# Human HEK293 Flp-In T-REx cells expressing a cytosolic ILE-Deg-tFT timer fusion versus parental cells

ILE-Deg-tFT is a tandem fluorescent timer (mCherry plus superfolder GFP) carrying a degradation signal and not directed to any organelle. Its expression was induced with tetracycline for 24 hours in HEK293 Flp-In T-REx cells and compared with the parental line. The comparison shows what producing a cytosolic fluorescent reporter does to the proteome on its own.

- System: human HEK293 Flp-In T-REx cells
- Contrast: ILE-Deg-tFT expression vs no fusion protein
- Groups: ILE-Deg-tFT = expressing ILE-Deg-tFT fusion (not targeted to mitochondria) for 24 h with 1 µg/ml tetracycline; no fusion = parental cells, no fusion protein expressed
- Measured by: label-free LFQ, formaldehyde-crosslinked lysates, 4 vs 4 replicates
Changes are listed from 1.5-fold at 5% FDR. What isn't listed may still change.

Of 3113 proteins tested, 9 were higher and 6 lower in “ILE-Deg-tFT” than in “no fusion”.

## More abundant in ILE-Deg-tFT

| gene | accession | protein name | factor | q |
| --- | --- | --- | --- | --- |
| TPBG | Q13641 | Trophoblast glycoprotein | 4.5× | 0.03 |
| EPPK1 | P58107 | Epiplakin | 1.6× | 0.03 |

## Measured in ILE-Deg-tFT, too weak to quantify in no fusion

| symbol | accession | protein name | replicates detected |
| --- | --- | --- | --- |
| CD320 | Q9NPF0 | CD320 antigen | 4/4 |
| MARK2 | Q7KZI7 | Serine/threonine-protein kinase MARK2 | 4/4 |
| CLTB | P09497 | Clathrin light chain B | 4/4 |
| MPV17L2 | Q567V2 | Mpv17-like protein 2 | 4/4 |
| BRCC3 | P46736 | Lys-63-specific deubiquitinase BRCC36 | 4/4 |
| NCBP2 | P52298 | Nuclear cap-binding protein subunit 2 | 4/4 |
| GLB1L2 | Q8IW92 | Beta-galactosidase-1-like protein 2 | 4/4 |

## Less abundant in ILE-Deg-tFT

| gene name | accession | protein | factor | q |
| --- | --- | --- | --- | --- |
| TRIM4 | Q9C037 | E3 ubiquitin-protein ligase TRIM4 | 2.7× | 0.03 |
| ATP5MK | Q96IX5 | ATP synthase F(0) complex subunit k, mitochondrial | 2.1× | 0.02 |
| GSTK1 | Q9Y2Q3 | Glutathione S-transferase kappa 1 | 1.7× | 0.03 |
| TXNL1 | O43396 | Thioredoxin-like protein 1 | 1.6× | 0.03 |

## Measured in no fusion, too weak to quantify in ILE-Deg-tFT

| gene | accession | description | replicates detected |
| --- | --- | --- | --- |
| KIF5C/KIF5A | O60282 | Kinesin heavy chain isoform 5C | 4/4 |
| KCT2 | Q8NC54 | Keratinocyte-associated transmembrane protein 2 | 4/4 |

Few proteins pass the significance test. The largest measured change is a rise in trophoblast glycoprotein (TPBG). Because the two groups are separate cell lines, such isolated changes may reflect differences between the lines rather than the reporter.